## tlcd4b (TLC domain-containing protein 4-B), Danio rerio

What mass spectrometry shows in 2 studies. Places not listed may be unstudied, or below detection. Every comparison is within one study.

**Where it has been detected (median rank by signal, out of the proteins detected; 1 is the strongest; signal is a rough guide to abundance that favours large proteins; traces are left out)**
larva | #3700 of 6000 (1 study)

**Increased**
day 28 (late stationary phase) vs day 4 (early exponential phase) — zebrafish PAC2 embryonic cell line cultured cells — quantified only in day 28 (n=3)
day 18 (early stationary phase) vs day 7 (mid-exponential phase) — zebrafish PAC2 embryonic cell line cultured cells — quantified only in day 18 (n=3)